Toxoplasma gondii microneme protein MIC7 (TGGT1_261780)

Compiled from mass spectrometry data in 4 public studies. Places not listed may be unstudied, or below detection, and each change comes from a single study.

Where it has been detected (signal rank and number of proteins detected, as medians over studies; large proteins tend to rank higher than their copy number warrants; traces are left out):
- tachyzoites: no. 830 of 3200 (2 studies, 670 to 990)
- cultured cells: no. 1700 of 2600 (1 study)

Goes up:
- Toxoplasma gondii tachyzoites (RH dKU80 background) complemented with TgPRO, grown in human fibroblasts and isolated | 1% oxygen vs 21% oxygen, in parasites with RNA-binding-deficient TgPRO mutant | 1.4x (n=3)